## Protein abundance in human iPSC-derived neurons 24 hours after varicella-zoster virus infection (MOI 0.1) [1-293 of 8207]

Human KOLF2.1J induced pluripotent stem cells carrying a doxycycline-inducible NGN2 transgene were differentiated for 21 days into neurons. They were then exposed for two hours to varicella-zoster virus (strain Ellen) at a multiplicity of infection of 0.1 and harvested one day later. Varicella-zoster virus is the alphaherpesvirus that causes chickenpox and shingles and establishes latency in sensory neurons. Because it stays largely cell-associated, the inoculum was prepared from sonicated, concentrated lysates of infected MRC-5 human fibroblasts, so it may carry some fibroblast material.

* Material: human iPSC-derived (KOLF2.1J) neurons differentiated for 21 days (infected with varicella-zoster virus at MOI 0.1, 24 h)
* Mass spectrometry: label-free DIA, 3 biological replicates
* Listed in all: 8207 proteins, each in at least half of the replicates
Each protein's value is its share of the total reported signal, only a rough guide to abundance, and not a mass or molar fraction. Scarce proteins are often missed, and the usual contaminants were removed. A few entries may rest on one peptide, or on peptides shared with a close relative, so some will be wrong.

TUBA3C/TUBA3D/TUBA1A/… (Tubulin alpha-3C chain): 6.7%; TUBA1A/TUBAL3/TUBA1B/… (Tubulin alpha-1A chain): 4.9%; TUBB4B/TUBB4A/TUBB (Tubulin beta-4B chain): 4.8%; TUBB3/TUBB6 (Tubulin beta-3 chain): 4%; ACTBL2/ACTC1/ACTB/… (Beta-actin-like protein 2): 2.7%; H2BC5/H2BC17/H2BC11/… (Histone H2B type 1-D): 1.5%; INA (Alpha-internexin): 1.2%; TUBB (Tubulin beta chain): 0.88%; TUBB2A/TUBB2B (Tubulin beta-2A chain): 0.81%; H4C1 (Histone H4): 0.79%; H2AJ/H2AX/H2AC12/… (Histone H2A.J): 0.75%; CRMP1 (Dihydropyrimidinase-related protein 1): 0.73%; PPIA (Peptidyl-prolyl cis-trans isomerase A): 0.71%; NEFM (Neurofilament medium polypeptide): 0.67%; H2AZ2/H2AZ1 (Histone H2A.V): 0.63%; EEF1A2 (Elongation factor 1-alpha 2): 0.62%; TUBB6 (Tubulin beta-6 chain): 0.61%; YWHAE (14-3-3 protein epsilon): 0.59%; DPYSL2 (Dihydropyrimidinase-related protein 2): 0.54%; GAPDH (Glyceraldehyde-3-phosphate dehydrogenase): 0.54%; NEFL (Neurofilament light polypeptide): 0.49%; HSPA8/HSPA2 (Heat shock cognate 71 kDa protein): 0.48%; HSP90AA2P/HSP90AB1/HSP90AB2P/… (Heat shock protein HSP 90-alpha A2): 0.47%; DPYSL3 (Dihydropyrimidinase-related protein 3): 0.43%; PRDX2 (Peroxiredoxin-2): 0.43%; YWHAZ (14-3-3 protein zeta/delta): 0.4%; LDHB (L-lactate dehydrogenase B chain): 0.39%; HNRNPA2B1 (Heterogeneous nuclear ribonucleoproteins A2/B1): 0.37%.
H3-3A/H3-4/H3C15/… (Histone H3.3): 0.36%; HNRNPA1 (Heterogeneous nuclear ribonucleoprotein A1): 0.35%; MAP1B (Microtubule-associated protein 1B): 0.34%; VIM (Vimentin): 0.33%; UCHL1 (Ubiquitin carboxyl-terminal hydrolase isozyme L1): 0.33%; MAPT (Microtubule-associated protein tau): 0.32%; ENO2 (Gamma-enolase): 0.32%; PRDX1 (Peroxiredoxin-1): 0.32%; EEF1A1/EEF1A1P5 (Elongation factor 1-alpha 1): 0.31%; CKB (Creatine kinase B-type): 0.31%; PGK1 (Phosphoglycerate kinase 1): 0.3%; PGAM1 (Phosphoglycerate mutase 1): 0.3%; ATP5F1A (ATP synthase F(1) complex subunit alpha, mitochondrial): 0.29%; CFL1/CFL2 (Cofilin-1): 0.29%; TUBA4B (Tubulin-like protein alpha-4B): 0.28%; ATP5F1B (ATP synthase F(1) complex subunit beta, mitochondrial): 0.27%; ENO1 (Alpha-enolase): 0.26%; PKM (Pyruvate kinase PKM): 0.24%; PFN1 (Profilin-1): 0.24%; GDI2 (Rab GDP dissociation inhibitor beta): 0.24%; YWHAG (14-3-3 protein gamma): 0.24%; RTN1 (Reticulon-1): 0.23%; SLC25A31/SLC25A5/SLC25A6/… (ADP/ATP translocase 4): 0.23%; GDI1 (Rab GDP dissociation inhibitor alpha): 0.22%; ACOT7 (Cytosolic acyl coenzyme A thioester hydrolase): 0.22%; H1-3/H1-4/H1-2 (Histone H1.3): 0.22%; MDH1 (Malate dehydrogenase, cytoplasmic): 0.22%; FSCN1 (Fascin): 0.21%.
HSP90AA1 (Heat shock protein HSP 90-alpha): 0.21%; IDH2 (Isocitrate dehydrogenase [NADP], mitochondrial): 0.21%; PRDX5 (Peroxiredoxin-5, mitochondrial): 0.21%; HNRNPK (Heterogeneous nuclear ribonucleoprotein K): 0.2%; DCX (Neuronal migration protein doublecortin): 0.2%; DPYSL5 (Dihydropyrimidinase-related protein 5): 0.19%; ATP1A3 (Sodium/potassium-transporting ATPase subunit alpha-3): 0.18%; TKT (Transketolase): 0.18%; TPI1 (Triosephosphate isomerase): 0.18%; CLTC/CLTCL1 (Clathrin heavy chain 1): 0.18%; GNB1/GNB2 (Guanine nucleotide-binding protein G(I)/G(S)/G(T) subunit beta-1): 0.18%; SNCG (Gamma-synuclein): 0.17%; IDH1 (Isocitrate dehydrogenase [NADP] cytoplasmic): 0.17%; ATP5MG (ATP synthase F(0) complex subunit g, mitochondrial): 0.17%; UBA52/RPS27A/UBB/… (Ubiquitin-ribosomal protein eL40 fusion protein): 0.17%; ALDOA (Fructose-bisphosphate aldolase A): 0.17%; MDH2 (Malate dehydrogenase, mitochondrial): 0.16%; UBA1 (Ubiquitin-like modifier-activating enzyme 1): 0.16%; YWHAQ (14-3-3 protein theta): 0.16%; ARF5 (ADP-ribosylation factor 5): 0.16%; SFN (14-3-3 protein sigma): 0.16%; VDAC2 (Non-selective voltage-gated ion channel VDAC2): 0.15%; GNAO1 (Guanine nucleotide-binding protein G(o) subunit alpha): 0.15%; XPNPEP3 (Xaa-Pro aminopeptidase 3): 0.15%; RAN (GTP-binding nuclear protein Ran): 0.15%; MAP1LC3B2/MAP1LC3B/MAP1LC3A (Microtubule-associated protein 1 light chain 3 beta 2): 0.15%; VDAC1 (Non-selective voltage-gated ion channel VDAC1): 0.15%; ATP5MF (ATP synthase F(0) complex subunit f, mitochondrial): 0.14%.
RAB10 (Ras-related protein Rab-10): 0.14%; EEF2 (Elongation factor 2): 0.14%; YWHAB (14-3-3 protein beta/alpha): 0.14%; HSPA6/HSPA7 (Heat shock 70 kDa protein 6): 0.14%; HNRNPU (Heterogeneous nuclear ribonucleoprotein U): 0.13%; PRPH (Peripherin): 0.13%; PARK7 (Parkinson disease protein 7): 0.13%; VAT1 (Synaptic vesicle membrane protein VAT-1 homolog): 0.13%; ATP1B1 (Sodium/potassium-transporting ATPase subunit beta-1): 0.13%; LDHA (L-lactate dehydrogenase A chain): 0.13%; HNRNPD (Heterogeneous nuclear ribonucleoprotein D0): 0.13%; PEBP1 (Phosphatidylethanolamine-binding protein 1): 0.13%; RAB1A/RAB1B (Ras-related protein Rab-1A): 0.13%; VDAC3 (Non-selective voltage-gated ion channel VDAC3): 0.12%; GPI (Glucose-6-phosphate isomerase): 0.12%; MACROH2A2 (Core histone macro-H2A.2): 0.12%; CALM3/CALM1/CALM2 (Calmodulin-3): 0.12%; STXBP1 (Syntaxin-binding protein 1): 0.12%; HNRNPA3 (Heterogeneous nuclear ribonucleoprotein A3): 0.12%; GSTP1 (Glutathione S-transferase P): 0.12%; EIF4A1 (Eukaryotic initiation factor 4A-I): 0.12%; NCAM1 (Neural cell adhesion molecule 1): 0.12%; EDIL3 (EGF-like repeat and discoidin I-like domain-containing protein 3): 0.12%; RAC3/RAC2/RAC1 (Ras-related C3 botulinum toxin substrate 3): 0.11%; HNRNPC (Heterogeneous nuclear ribonucleoproteins C1/C2): 0.11%; SRSF3 (Serine/arginine-rich splicing factor 3): 0.11%; RTN4 (Reticulon-4): 0.11%; HSPD1 (60 kDa heat shock protein, mitochondrial): 0.11%.
PPP2R1A (Serine/threonine-protein phosphatase 2A 65 kDa regulatory subunit A alpha isoform): 0.11%; COTL1 (Coactosin-like protein): 0.11%; SLC25A3 (Solute carrier family 25 member 3): 0.11%; HK1 (Hexokinase-1): 0.11%; HSP90B1 (Endoplasmin): 0.11%; VCP (Transitional endoplasmic reticulum ATPase): 0.1%; PRDX3 (Thioredoxin-dependent peroxide reductase, mitochondrial): 0.1%; HSPA5 (Endoplasmic reticulum chaperone BiP): 0.1%; PDIA3 (Protein disulfide-isomerase A3): 0.1%; DPYSL4 (Dihydropyrimidinase-related protein 4): 0.1%; ACAT2 (Acetyl-CoA acetyltransferase, cytosolic): 0.1%; TUBAL3 (Tubulin alpha chain-like 3): 0.1%; MT-CO2 (Cytochrome c oxidase subunit 2): 0.1%; NPM1 (Nucleophosmin): 0.099%; CLIC1 (Chloride intracellular channel protein 1): 0.098%; PAFAH1B3 (Platelet-activating factor acetylhydrolase IB subunit alpha1): 0.098%; RBP1 (Retinol-binding protein 1): 0.097%; CCT8 (T-complex protein 1 subunit theta): 0.097%; PFN2 (Profilin-2): 0.097%; RPL27A (Large ribosomal subunit protein uL15): 0.097%; CNTN1 (Contactin-1): 0.097%; GAP43 (Neuromodulin): 0.096%; KIF20B (Kinesin-like protein KIF20B): 0.094%; GOT2 (Aspartate aminotransferase, mitochondrial): 0.093%; FABP5 (Fatty acid-binding protein 5): 0.092%; WDR1 (WD repeat-containing protein 1): 0.091%; DYNC1H1 (Cytoplasmic dynein 1 heavy chain 1): 0.09%; SARS1 (Serine--tRNA ligase, cytoplasmic): 0.089%.
RUFY3 (Protein RUFY3): 0.088%; NIPSNAP1 (Protein NipSnap homolog 1): 0.088%; MATR3 (Matrin-3): 0.088%; AKR1A1 (Aldo-keto reductase family 1 member A1): 0.088%; PPIB (Peptidyl-prolyl cis-trans isomerase B): 0.087%; YWHAH (14-3-3 protein eta): 0.086%; ATP5PO (ATP synthase peripheral stalk subunit OSCP, mitochondrial): 0.086%; ACLY (ATP-citrate synthase): 0.086%; MAP2 (Microtubule-associated protein 2): 0.086%; PGD (6-phosphogluconate dehydrogenase, decarboxylating): 0.085%; SLC25A6/SLC25A4 (ADP/ATP translocase 3): 0.085%; RAB6A (Ras-related protein Rab-6A): 0.085%; PYGM/PYGL/PYGB (Glycogen phosphorylase, muscle form): 0.084%; CS (Citrate synthase, mitochondrial): 0.084%; TUBB4A (Tubulin beta-4A chain): 0.084%; CAND1 (Cullin-associated NEDD8-dissociated protein 1): 0.083%; STMN1 (Stathmin): 0.083%; RAB7A (Ras-related protein Rab-7a): 0.083%; MACROH2A1 (Core histone macro-H2A.1): 0.083%; EEF1G (Elongation factor 1-gamma): 0.083%; RAB2A/RAB2B (Ras-related protein Rab-2A): 0.082%; NME2/NME2P1 (Nucleoside diphosphate kinase B): 0.082%; MIF (Macrophage migration inhibitory factor): 0.082%; DCLK1 (Serine/threonine-protein kinase DCLK1): 0.08%; RPS18 (Small ribosomal subunit protein uS13): 0.08%; PLD3 (5'-3' exonuclease PLD3): 0.08%; CAPZA2 (F-actin-capping protein subunit alpha-2): 0.08%; KIF5B/KIF5A/KIF5C (Kinesin-1 heavy chain): 0.08%.
CAP1 (Adenylyl cyclase-associated protein 1): 0.079%; CKMT1A (Creatine kinase U-type, mitochondrial): 0.079%; PHB2 (Prohibitin-2): 0.079%; AKR1B1 (Aldo-keto reductase family 1 member B1): 0.078%; HSPE1 (10 kDa heat shock protein, mitochondrial): 0.078%; CCT3 (T-complex protein 1 subunit gamma): 0.078%; CTSD (Cathepsin D): 0.077%; ARF4 (ADP-ribosylation factor 4): 0.077%; NSF (Vesicle-fusing ATPase): 0.077%; RPL6 (Large ribosomal subunit protein eL6): 0.077%; RPL4 (Large ribosomal subunit protein uL4): 0.077%; H1-0 (Histone H1.0): 0.076%; AK1 (Adenylate kinase isoenzyme 1): 0.076%; TCP1 (T-complex protein 1 subunit alpha): 0.075%; TUFM (Elongation factor Tu, mitochondrial): 0.074%; SEPTIN3 (Neuronal-specific septin-3): 0.074%; RPS10/RPS10P5 (Small ribosomal subunit protein eS10): 0.074%; HSPA4 (Heat shock 70 kDa protein 4): 0.073%; KRAS (GTPase KRas): 0.073%; KATNAL2 (Katanin p60 ATPase-containing subunit A-like 2): 0.073%; ARHGDIA (Rho GDP-dissociation inhibitor 1): 0.073%; DDX39B (Spliceosome RNA helicase DDX39B): 0.073%; PPP2CB/PPP2CA (Serine/threonine-protein phosphatase 2A catalytic subunit beta isoform): 0.072%; FASN (Fatty acid synthase): 0.072%; NAPB (Beta-soluble NSF attachment protein): 0.071%; ATP5F1C (ATP synthase F(1) complex subunit gamma, mitochondrial): 0.071%; VAT1L (Synaptic vesicle membrane protein VAT-1 homolog-like): 0.071%; H1-5 (Histone H1.5): 0.071%.
RPL14 (Large ribosomal subunit protein eL14): 0.07%; ANXA2P2/ANXA2 (Putative annexin A2-like protein): 0.07%; ATP6V1A (V-type proton ATPase catalytic subunit A): 0.07%; ATP6V1B2 (V-type proton ATPase subunit B, brain isoform): 0.07%; RPS9 (Small ribosomal subunit protein uS4): 0.069%; L1CAM (Neural cell adhesion molecule L1): 0.069%; SRSF1 (Serine/arginine-rich splicing factor 1): 0.069%; USP5 (Ubiquitin carboxyl-terminal hydrolase 5): 0.069%; PFKM (ATP-dependent 6-phosphofructokinase, muscle type): 0.069%; PCBP1 (Poly(rC)-binding protein 1): 0.069%; CCT5 (T-complex protein 1 subunit epsilon): 0.068%; DNM1 (Dynamin-1): 0.068%; NONO (Non-POU domain-containing octamer-binding protein): 0.068%; DDX5 (Probable ATP-dependent RNA helicase DDX5): 0.068%; HSPA9 (Stress-70 protein, mitochondrial): 0.067%; STIP1 (Stress-induced-phosphoprotein 1): 0.067%; KPNB1 (Importin subunit beta-1): 0.066%; SEPTIN11/SEPTIN8/SEPTIN6 (Septin-11): 0.066%; RAB11A/RAB11B (Ras-related protein Rab-11A): 0.066%; DSTN (Destrin): 0.065%; ARF3/ARF1 (ADP-ribosylation factor 3): 0.065%; PTGES3 (Prostaglandin E synthase 3): 0.065%; SFPQ (Splicing factor, proline- and glutamine-rich): 0.065%; DNM2/DNM3 (Dynamin-2): 0.065%; CCT4 (T-complex protein 1 subunit delta): 0.065%; ADD2 (Beta-adducin): 0.064%; CAPZA1 (F-actin-capping protein subunit alpha-1): 0.064%; CCT2 (T-complex protein 1 subunit beta): 0.064%.
PDIA6 (Protein disulfide-isomerase A6): 0.064%; SEPTIN7 (Septin-7): 0.063%; EPB41L1/EPB41L3/EPB41 (Band 4.1-like protein 1): 0.063%; PCBP2 (Poly(rC)-binding protein 2): 0.062%; PHGDH (D-3-phosphoglycerate dehydrogenase): 0.062%; RPS7 (Small ribosomal subunit protein eS7): 0.062%; RAB5C (Ras-related protein Rab-5C): 0.062%; STRBP (Spermatid perinuclear RNA-binding protein): 0.062%; PRKACB/PRKACA (cAMP-dependent protein kinase catalytic subunit beta): 0.061%; RPS3 (Small ribosomal subunit protein uS3): 0.061%; HNRNPH1 (Heterogeneous nuclear ribonucleoprotein H): 0.061%; PRKAR2B (cAMP-dependent protein kinase type II-beta regulatory subunit): 0.061%; SCRN1 (Secernin-1): 0.061%; MAPRE2 (Microtubule-associated protein RP/EB family member 2): 0.061%; IGF2BP1 (Insulin-like growth factor 2 mRNA-binding protein 1): 0.061%; RPS16 (Small ribosomal subunit protein uS9): 0.061%; CRABP1 (Cellular retinoic acid-binding protein 1): 0.061%; CDC42 (Cell division control protein 42 homolog): 0.061%; H2BC20P/H2BC19P/H2BC17/… (Putative histone H2B type 2-C): 0.061%; TAGLN3 (Transgelin-3): 0.06%; RPS14 (Small ribosomal subunit protein uS11): 0.06%; RAB14 (Ras-related protein Rab-14): 0.06%; FUS (RNA-binding protein FUS): 0.06%; ATP5PB (ATP synthase peripheral stalk subunit b, mitochondrial): 0.059%; UBE2N (Ubiquitin-conjugating enzyme E2 N): 0.059%; CORO1C (Coronin-1C): 0.059%; MGST3 (Glutathione S-transferase 3, mitochondrial): 0.059%; ARPC4 (Actin-related protein 2/3 complex subunit 4): 0.059%.
HNRNPM (Heterogeneous nuclear ribonucleoprotein M): 0.059%; HNRNPR (Heterogeneous nuclear ribonucleoprotein R): 0.058%; MAPRE3 (Microtubule-associated protein RP/EB family member 3): 0.058%; ACTR2 (Actin-related protein 2): 0.058%; SYT2/SYT1/SYT5 (Synaptotagmin-2): 0.058%; RAB3D/RAB3B/RAB3C (Ras-related protein Rab-3D): 0.057%; RALB/RALA (Ras-related protein Ral-B): 0.057%; CYB5R3 (NADH-cytochrome b5 reductase 3): 0.057%; NPEPPS/NPEPPSL1 (Puromycin-sensitive aminopeptidase): 0.056%; THY1 (Thy-1 membrane glycoprotein): 0.056%; RBMX/RBMXL1 (RNA-binding motif protein, X chromosome): 0.056%; CCT6A (T-complex protein 1 subunit zeta): 0.056%; CANX (Calnexin): 0.056%; RPS8 (Small ribosomal subunit protein eS8): 0.054%; CXADR (Coxsackievirus and adenovirus receptor): 0.054%; MAPRE1 (Microtubule-associated protein RP/EB family member 1): 0.054%; PRDX6 (Peroxiredoxin-6): 0.054%; PSIP1 (PC4 and SFRS1-interacting protein): 0.054%; ELAVL4 (ELAV-like protein 4): 0.054%; HYOU1 (Hypoxia up-regulated protein 1): 0.054%; RPL13 (Large ribosomal subunit protein eL13): 0.053%; RACK1 (Small ribosomal subunit protein RACK1): 0.053%; SERPINB9 (Serpin B9): 0.053%; PHB1 (Prohibitin 1): 0.053%; KLC1/KLC2 (Kinesin light chain 1): 0.053%; CNDP2 (Cytosolic non-specific dipeptidase): 0.053%; RPL7 (Large ribosomal subunit protein uL30): 0.052%; MARCKS (Myristoylated alanine-rich C-kinase substrate): 0.052%.
PAFAH1B1 (Platelet-activating factor acetylhydrolase IB subunit beta): 0.052%; CCT7 (T-complex protein 1 subunit eta): 0.052%; ACO2 (Aconitate hydratase, mitochondrial): 0.052%; EIF5A2/EIF5A/EIF5AL1 (Eukaryotic translation initiation factor 5A-2): 0.051%; XRCC5 (X-ray repair cross-complementing protein 5): 0.051%; HNRNPA0 (Heterogeneous nuclear ribonucleoprotein A0): 0.051%; RPL28 (Large ribosomal subunit protein eL28): 0.05%; MYO5A (Unconventional myosin-Va): 0.05%; RHOA/RHOC/RHOB (Transforming protein RhoA): 0.05%; PSMA4 (Proteasome subunit alpha type-4): 0.05%; RPS2 (Small ribosomal subunit protein uS5): 0.05%; CYRIB (CYFIP-related Rac1 interactor B): 0.05%; CALR (Calreticulin): 0.049%.

The most abundant proteins are typical of neurons. They include tubulins with neuron-specific beta-3 tubulin, the neurofilament proteins alpha-internexin, NEFM and NEFL, the CRMP family, tau, MAP1B, UCHL1 and gamma-enolase, alongside core histones and glycolytic enzymes. Viral proteins are not among the most abundant rows at this low dose and early time point.